# Cadherin 18 (Cdh18) in Mus musculus

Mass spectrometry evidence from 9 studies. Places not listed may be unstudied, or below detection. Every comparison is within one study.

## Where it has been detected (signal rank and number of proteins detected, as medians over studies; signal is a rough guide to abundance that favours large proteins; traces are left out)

thalamus; #4200 of 8800 (1 study)
hypothalamus; #3800 of 6000 (1 study)
cerebral cortex; #4600 of 7500 (2 studies, 3200 to 5900)
hippocampus; #5200 of 8400 (1 study)
brain; #5300 of 8300 (3 studies, 5000 to 5400)

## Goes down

GLP-1RA vs vehicle [hypothalamus of male diet-induced obese C57BL/6J mice]: 1.9-fold (n=5)
GLP-1RA/tesaglitazar conjugate vs vehicle [hypothalamus of male diet-induced obese C57BL/6J mice]: 1.8-fold (n=5)